Title: SPR (Sepiapterin reductase), Canis lupus

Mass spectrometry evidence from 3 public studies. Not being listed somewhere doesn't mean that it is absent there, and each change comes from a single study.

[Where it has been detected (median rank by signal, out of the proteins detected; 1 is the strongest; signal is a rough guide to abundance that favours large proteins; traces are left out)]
• mammary tumor  no. 440 of 2000 (1 study)
• endothelial colony-forming cells  no. 2500 of 7200 (1 study)

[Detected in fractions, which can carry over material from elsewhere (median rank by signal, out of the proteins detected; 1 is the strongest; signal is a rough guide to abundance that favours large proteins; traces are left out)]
• duodenum, mucus  no. 710 of 3300 (1 study)
• jejunum, mucus  no. 820 of 3500 (1 study)